Title: Gallus gallus t-SNARE coiled-coil homology domain-containing protein (STX12)

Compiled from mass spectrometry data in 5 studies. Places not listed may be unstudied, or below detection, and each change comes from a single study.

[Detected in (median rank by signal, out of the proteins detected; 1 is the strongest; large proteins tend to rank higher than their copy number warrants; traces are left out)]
- brain — no. 580 of 6300 (1 study)
- liver — no. 820 of 5300 (1 study)
- midbrain — no. 1800 of 5800 (1 study)
- chondrogenic micromass culture — no. 2800 of 5900 (1 study)
- DT40 cells — no. 3100 of 6100 (1 study)

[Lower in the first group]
- chondrogenic micromass cultures from chicken embryonic limb bud chondroprogenitor cells; day 15 vs day 1 of chondrogenic culture: 1.8x (n=3)
- chondrogenic micromass cultures from chicken embryonic limb bud chondroprogenitor cells; day 6 vs day 1 of chondrogenic culture: 5.4x (n=3)